Listericin – FI09243p, Drosophila melanogaster

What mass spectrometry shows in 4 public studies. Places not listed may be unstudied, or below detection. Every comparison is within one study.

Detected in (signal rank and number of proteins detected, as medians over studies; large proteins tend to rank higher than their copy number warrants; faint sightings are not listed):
- female reproductive tract; rank 900 of 1700 (1 study)
- head; rank 2900 of 5100 (2 studies, 1600 to 4200)

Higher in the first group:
- whole third instar Drosophila melanogaster larvae | POLγ exonuclease-deficient mtDNA mutator vs tamas wild-type control | 2x (n=4)